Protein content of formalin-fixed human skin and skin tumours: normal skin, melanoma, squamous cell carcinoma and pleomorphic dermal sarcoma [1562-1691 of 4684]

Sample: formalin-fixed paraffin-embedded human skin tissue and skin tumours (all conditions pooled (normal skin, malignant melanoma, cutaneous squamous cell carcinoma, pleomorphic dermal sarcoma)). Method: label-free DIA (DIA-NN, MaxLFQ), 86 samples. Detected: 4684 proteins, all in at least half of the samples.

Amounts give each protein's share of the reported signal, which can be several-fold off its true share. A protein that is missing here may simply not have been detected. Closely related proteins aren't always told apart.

{"symbol": "PSAT1", "description": "Phosphoserine aminotransferase", "abundance (ppm)": 66, "found_in": "79/86"}
{"symbol": "DAB2", "description": "Disabled homolog 2", "abundance (ppm)": 66, "found_in": "66/86"}
{"symbol": "IGLV3-25", "description": "Immunoglobulin lambda variable 3-25", "abundance (ppm)": 66, "found_in": "83/86"}
{"symbol": "LETM1", "description": "Mitochondrial proton/calcium exchanger protein", "abundance (ppm)": 66, "found_in": "86/86"}
{"symbol": "API5", "description": "Apoptosis inhibitor 5", "abundance (ppm)": 65, "found_in": "85/86"}
{"symbol": "AIP", "description": "AH receptor-interacting protein", "abundance (ppm)": 65, "found_in": "73/86"}
{"symbol": "ATP6V0A1", "description": "V-type proton ATPase 116 kDa subunit a 1", "abundance (ppm)": 65, "found_in": "85/86"}
{"symbol": "MTCH1", "description": "Mitochondrial carrier homolog 1", "abundance (ppm)": 65, "found_in": "81/86"}
{"symbol": "MAOB", "description": "Amine oxidase [flavin-containing] B", "abundance (ppm)": 65, "found_in": "72/86"}
{"symbol": "ZNF185", "description": "Zinc finger protein 185", "abundance (ppm)": 65, "found_in": "76/86"}
{"symbol": "USP7", "description": "Ubiquitin carboxyl-terminal hydrolase 7", "abundance (ppm)": 65, "found_in": "86/86"}
{"symbol": "PPAT", "description": "Amidophosphoribosyltransferase", "abundance (ppm)": 65, "found_in": "79/86"}
{"symbol": "ESD", "description": "S-formylglutathione hydrolase", "abundance (ppm)": 65, "found_in": "86/86"}
{"symbol": "ERGIC1", "description": "Endoplasmic reticulum-Golgi intermediate compartment protein 1", "abundance (ppm)": 65, "found_in": "85/86"}
{"symbol": "GALE", "description": "UDP-glucose 4-epimerase", "abundance (ppm)": 65, "found_in": "75/86"}
{"symbol": "PPFIBP1", "description": "Liprin-beta-1", "abundance (ppm)": 65, "found_in": "80/86"}
{"symbol": "PFAS", "description": "Phosphoribosylformylglycinamidine synthase", "abundance (ppm)": 65, "found_in": "86/86"}
{"symbol": "NOMO3/NOMO2", "description": "BOS complex subunit NOMO3", "abundance (ppm)": 65, "found_in": "84/86"}
{"symbol": "EWSR1", "description": "RNA-binding protein EWS", "abundance (ppm)": 65, "found_in": "85/86"}
{"symbol": "RAB8A", "description": "Ras-related protein Rab-8A", "abundance (ppm)": 65, "found_in": "86/86"}
{"symbol": "SYNM", "description": "Synemin", "abundance (ppm)": 65, "found_in": "77/86"}
{"symbol": "FAHD1", "description": "Oxaloacetate tautomerase FAHD1, mitochondrial", "abundance (ppm)": 65, "found_in": "84/86"}
{"symbol": "CAMK2D", "description": "Calcium/calmodulin-dependent protein kinase type II subunit delta", "abundance (ppm)": 64, "found_in": "79/86"}
{"symbol": "DDAH2", "description": "Putative hydrolase DDAH2", "abundance (ppm)": 64, "found_in": "85/86"}
{"symbol": "UMPS", "description": "Uridine 5'-monophosphate synthase", "abundance (ppm)": 64, "found_in": "86/86"}
{"symbol": "FAM83H", "description": "Protein FAM83H", "abundance (ppm)": 64, "found_in": "72/86"}
{"symbol": "SRPRA", "description": "Signal recognition particle receptor subunit alpha", "abundance (ppm)": 64, "found_in": "84/86"}
{"symbol": "DDX39A", "description": "ATP-dependent RNA helicase DDX39A", "abundance (ppm)": 64, "found_in": "79/86"}
{"symbol": "MESD", "description": "LRP chaperone MESD", "abundance (ppm)": 64, "found_in": "78/86"}
{"symbol": "MAP4K4", "description": "Mitogen-activated protein kinase kinase kinase kinase 4", "abundance (ppm)": 64, "found_in": "81/86"}
{"symbol": "LAMB3", "description": "Laminin subunit beta-3", "abundance (ppm)": 64, "found_in": "62/86"}
{"symbol": "KIF2A", "description": "Kinesin-like protein KIF2A", "abundance (ppm)": 64, "found_in": "84/86"}
{"symbol": "HCLS1", "description": "Hematopoietic lineage cell-specific protein", "abundance (ppm)": 64, "found_in": "82/86"}
{"symbol": "CTPS1", "description": "CTP synthase 1", "abundance (ppm)": 64, "found_in": "86/86"}
{"symbol": "NUP153", "description": "Nuclear pore complex protein Nup153", "abundance (ppm)": 64, "found_in": "82/86"}
{"symbol": "PPME1", "description": "Protein phosphatase methylesterase 1", "abundance (ppm)": 64, "found_in": "86/86"}
{"symbol": "MYO1F", "description": "Unconventional myosin-If", "abundance (ppm)": 64, "found_in": "83/86"}
{"symbol": "CFI", "description": "Complement factor I", "abundance (ppm)": 64, "found_in": "84/86"}
{"symbol": "CTNNBL1", "description": "Beta-catenin-like protein 1", "abundance (ppm)": 64, "found_in": "81/86"}
{"symbol": "CYP51A1", "description": "Lanosterol 14-alpha demethylase", "abundance (ppm)": 63, "found_in": "69/86"}
{"symbol": "PTMS", "description": "Parathymosin", "abundance (ppm)": 63, "found_in": "85/86"}
{"symbol": "HACD3", "description": "Very-long-chain (3R)-3-hydroxyacyl-CoA dehydratase 3", "abundance (ppm)": 63, "found_in": "85/86"}
{"symbol": "SNX17", "description": "Sorting nexin-17", "abundance (ppm)": 63, "found_in": "83/86"}
{"symbol": "RPA2", "description": "Replication protein A 32 kDa subunit", "abundance (ppm)": 63, "found_in": "80/86"}
{"symbol": "EML2", "description": "Echinoderm microtubule-associated protein-like 2", "abundance (ppm)": 63, "found_in": "85/86"}
{"symbol": "CILP", "description": "Cartilage intermediate layer protein 1", "abundance (ppm)": 63, "found_in": "68/86"}
{"symbol": "NUP107", "description": "Nuclear pore complex protein Nup107", "abundance (ppm)": 63, "found_in": "82/86"}
{"symbol": "PRKRA", "description": "Interferon-inducible double-stranded RNA-dependent protein kinase activator A", "abundance (ppm)": 63, "found_in": "79/86"}
{"symbol": "NOP2", "description": "28S rRNA (cytosine(4447)-C(5))-methyltransferase", "abundance (ppm)": 63, "found_in": "82/86"}
{"symbol": "CLEC3B", "description": "Tetranectin", "abundance (ppm)": 63, "found_in": "75/86"}
{"symbol": "CASP1", "description": "Caspase-1", "abundance (ppm)": 63, "found_in": "86/86"}
{"symbol": "CLIP1", "description": "CAP-Gly domain-containing linker protein 1", "abundance (ppm)": 63, "found_in": "81/86"}
{"symbol": "MMP14", "description": "Matrix metalloproteinase-14", "abundance (ppm)": 63, "found_in": "81/86"}
{"symbol": "AGK", "description": "Acylglycerol kinase, mitochondrial", "abundance (ppm)": 63, "found_in": "77/86"}
{"symbol": "WBP2", "description": "WW domain-binding protein 2", "abundance (ppm)": 63, "found_in": "73/86"}
{"symbol": "BDH1", "description": "D-beta-hydroxybutyrate dehydrogenase, mitochondrial", "abundance (ppm)": 63, "found_in": "81/86"}
{"symbol": "ITPR3", "description": "Inositol 1,4,5-trisphosphate-gated calcium channel ITPR3", "abundance (ppm)": 63, "found_in": "81/86"}
{"symbol": "DPP4", "description": "Dipeptidyl peptidase 4", "abundance (ppm)": 63, "found_in": "82/86"}
{"symbol": "SNX6", "description": "Sorting nexin-6", "abundance (ppm)": 62, "found_in": "86/86"}
{"symbol": "CDV3", "description": "Protein CDV3 homolog", "abundance (ppm)": 62, "found_in": "81/86"}
{"symbol": "SPTA1", "description": "Spectrin alpha chain, erythrocytic 1", "abundance (ppm)": 62, "found_in": "79/86"}
{"symbol": "PADI2", "description": "Protein-arginine deiminase type-2", "abundance (ppm)": 62, "found_in": "73/86"}
{"symbol": "SAFB", "description": "Scaffold attachment factor B1", "abundance (ppm)": 62, "found_in": "80/86"}
{"symbol": "PLPBP", "description": "Pyridoxal phosphate homeostasis protein", "abundance (ppm)": 62, "found_in": "82/86"}
{"symbol": "TRIM25", "description": "E3 ubiquitin/ISG15 ligase TRIM25", "abundance (ppm)": 62, "found_in": "86/86"}
{"symbol": "PTGFRN", "description": "Prostaglandin F2 receptor negative regulator", "abundance (ppm)": 62, "found_in": "73/86"}
{"symbol": "FUCA1", "description": "Tissue alpha-L-fucosidase", "abundance (ppm)": 62, "found_in": "77/86"}
{"symbol": "CNOT1", "description": "CCR4-NOT transcription complex subunit 1", "abundance (ppm)": 62, "found_in": "86/86"}
{"symbol": "MAT2B", "description": "Methionine adenosyltransferase 2 subunit beta", "abundance (ppm)": 62, "found_in": "84/86"}
{"symbol": "SPAG9", "description": "C-Jun-amino-terminal kinase-interacting protein 4", "abundance (ppm)": 62, "found_in": "84/86"}
{"symbol": "UCHL5", "description": "Ubiquitin carboxyl-terminal hydrolase isozyme L5", "abundance (ppm)": 62, "found_in": "81/86"}
{"symbol": "SPTB", "description": "Spectrin beta chain, erythrocytic", "abundance (ppm)": 62, "found_in": "82/86"}
{"symbol": "DDX23", "description": "Probable ATP-dependent RNA helicase DDX23", "abundance (ppm)": 62, "found_in": "85/86"}
{"symbol": "PI4KA", "description": "Phosphatidylinositol 4-kinase alpha", "abundance (ppm)": 62, "found_in": "76/86"}
{"symbol": "ENAH", "description": "Protein enabled homolog", "abundance (ppm)": 62, "found_in": "81/86"}
{"symbol": "OSBPL9", "description": "Oxysterol-binding protein-related protein 9", "abundance (ppm)": 62, "found_in": "76/86"}
{"symbol": "CD109", "description": "CD109 antigen", "abundance (ppm)": 62, "found_in": "83/86"}
{"symbol": "RTN3", "description": "Reticulon-3", "abundance (ppm)": 62, "found_in": "85/86"}
{"symbol": "USP9X", "description": "Ubiquitin carboxyl-terminal hydrolase 9X", "abundance (ppm)": 62, "found_in": "86/86"}
{"symbol": "VPS4A", "description": "Vacuolar protein sorting-associated protein 4A", "abundance (ppm)": 61, "found_in": "78/86"}
{"symbol": "COPS2", "description": "COP9 signalosome complex subunit 2", "abundance (ppm)": 61, "found_in": "83/86"}
{"symbol": "RCN3", "description": "Reticulocalbin-3", "abundance (ppm)": 61, "found_in": "80/86"}
{"symbol": "NHP2", "description": "H/ACA ribonucleoprotein complex subunit 2", "abundance (ppm)": 61, "found_in": "83/86"}
{"symbol": "PPM1F", "description": "Protein phosphatase 1F", "abundance (ppm)": 61, "found_in": "86/86"}
{"symbol": "MACROH2A2", "description": "Core histone macro-H2A.2", "abundance (ppm)": 61, "found_in": "82/86"}
{"symbol": "CD9", "description": "CD9 antigen", "abundance (ppm)": 61, "found_in": "74/86"}
{"symbol": "UFD1", "description": "Ubiquitin recognition factor in ER-associated degradation protein 1", "abundance (ppm)": 61, "found_in": "85/86"}
{"symbol": "ARHGAP17", "description": "Rho GTPase-activating protein 17", "abundance (ppm)": 61, "found_in": "79/86"}
{"symbol": "GNS", "description": "N-acetylglucosamine-6-sulfatase", "abundance (ppm)": 61, "found_in": "85/86"}
{"symbol": "RNF213", "description": "E3 ubiquitin-protein ligase RNF213", "abundance (ppm)": 61, "found_in": "83/86"}
{"symbol": "AGPAT1", "description": "1-acyl-sn-glycerol-3-phosphate acyltransferase alpha", "abundance (ppm)": 61, "found_in": "77/86"}
{"symbol": "DDX27", "description": "Probable ATP-dependent RNA helicase DDX27", "abundance (ppm)": 61, "found_in": "85/86"}
{"symbol": "IST1", "description": "IST1 homolog", "abundance (ppm)": 61, "found_in": "84/86"}
{"symbol": "CXCL12", "description": "Stromal cell-derived factor 1", "abundance (ppm)": 61, "found_in": "47/86"}
{"symbol": "PEA15", "description": "Astrocytic phosphoprotein PEA-15", "abundance (ppm)": 61, "found_in": "86/86"}
{"symbol": "SNRNP40", "description": "U5 small nuclear ribonucleoprotein 40 kDa protein", "abundance (ppm)": 61, "found_in": "80/86"}
{"symbol": "NUDT21", "description": "Cleavage and polyadenylation specificity factor subunit 5", "abundance (ppm)": 61, "found_in": "83/86"}
{"symbol": "AMDHD2", "description": "N-acetylglucosamine-6-phosphate deacetylase", "abundance (ppm)": 61, "found_in": "79/86"}
{"symbol": "NDUFA10", "description": "NADH dehydrogenase [ubiquinone] 1 alpha subcomplex subunit 10, mitochondrial", "abundance (ppm)": 61, "found_in": "83/86"}
{"symbol": "RBM4B", "description": "RNA-binding protein 4B", "abundance (ppm)": 61, "found_in": "83/86"}
{"symbol": "SMC3", "description": "Structural maintenance of chromosomes protein 3", "abundance (ppm)": 61, "found_in": "85/86"}
{"symbol": "SEPTIN10", "description": "Septin-10", "abundance (ppm)": 61, "found_in": "83/86"}
{"symbol": "PSMD14", "description": "26S proteasome non-ATPase regulatory subunit 14", "abundance (ppm)": 60, "found_in": "85/86"}
{"symbol": "RTCA", "description": "RNA 3'-terminal phosphate cyclase", "abundance (ppm)": 60, "found_in": "84/86"}
{"symbol": "ATP5MF", "description": "ATP synthase F(0) complex subunit f, mitochondrial", "abundance (ppm)": 60, "found_in": "74/86"}
{"symbol": "MAOA", "description": "Amine oxidase [flavin-containing] A", "abundance (ppm)": 60, "found_in": "64/86"}
{"symbol": "WDR43", "description": "WD repeat-containing protein 43", "abundance (ppm)": 60, "found_in": "78/86"}
{"symbol": "ADPRS", "description": "ADP-ribosylhydrolase ARH3", "abundance (ppm)": 60, "found_in": "81/86"}
{"symbol": "CSNK2A2", "description": "Casein kinase II subunit alpha'", "abundance (ppm)": 60, "found_in": "78/86"}
{"symbol": "ACBD3", "description": "Golgi resident protein GCP60", "abundance (ppm)": 60, "found_in": "84/86"}
{"symbol": "EGFR", "description": "Epidermal growth factor receptor", "abundance (ppm)": 60, "found_in": "72/86"}
{"symbol": "HERC4", "description": "Probable E3 ubiquitin-protein ligase HERC4", "abundance (ppm)": 60, "found_in": "77/86"}
{"symbol": "SLC7A5", "description": "Large neutral amino acids transporter small subunit 1", "abundance (ppm)": 60, "found_in": "73/86"}
{"symbol": "STAU1", "description": "Double-stranded RNA-binding protein Staufen homolog 1", "abundance (ppm)": 60, "found_in": "84/86"}
{"symbol": "RBM12", "description": "RNA-binding protein 12", "abundance (ppm)": 60, "found_in": "80/86"}
{"symbol": "EIF2B1", "description": "Translation initiation factor eIF2B subunit alpha", "abundance (ppm)": 60, "found_in": "83/86"}
{"symbol": "JCHAIN", "description": "Immunoglobulin J chain", "abundance (ppm)": 60, "found_in": "77/86"}
{"symbol": "SERPINA4", "description": "Kallistatin", "abundance (ppm)": 60, "found_in": "83/86"}
{"symbol": "FKBP11", "description": "Peptidyl-prolyl cis-trans isomerase FKBP11", "abundance (ppm)": 59, "found_in": "75/86"}
{"symbol": "PIP4K2C", "description": "Phosphatidylinositol 5-phosphate 4-kinase type-2 gamma", "abundance (ppm)": 59, "found_in": "84/86"}
{"symbol": "CRYBG1", "description": "Beta/gamma crystallin domain-containing protein 1", "abundance (ppm)": 59, "found_in": "73/86"}
{"symbol": "ITGAM", "description": "Integrin alpha-M", "abundance (ppm)": 59, "found_in": "80/86"}
{"symbol": "FAHD2A", "description": "Oxaloacetate tautomerase FAHD2A, mitochondrial", "abundance (ppm)": 59, "found_in": "82/86"}
{"symbol": "HSD17B11", "description": "Estradiol 17-beta-dehydrogenase 11", "abundance (ppm)": 59, "found_in": "81/86"}
{"symbol": "MRC2", "description": "C-type mannose receptor 2", "abundance (ppm)": 59, "found_in": "82/86"}
{"symbol": "DDX46", "description": "Probable ATP-dependent RNA helicase DDX46", "abundance (ppm)": 59, "found_in": "84/86"}
{"symbol": "ENO2", "description": "Gamma-enolase", "abundance (ppm)": 59, "found_in": "77/86"}
{"symbol": "BPNT1", "description": "3'(2'),5'-bisphosphate nucleotidase 1", "abundance (ppm)": 59, "found_in": "86/86"}
{"symbol": "ECHDC1", "description": "Ethylmalonyl-CoA decarboxylase", "abundance (ppm)": 59, "found_in": "81/86"}
{"symbol": "ATP6AP1", "description": "V-type proton ATPase subunit S1", "abundance (ppm)": 59, "found_in": "78/86"}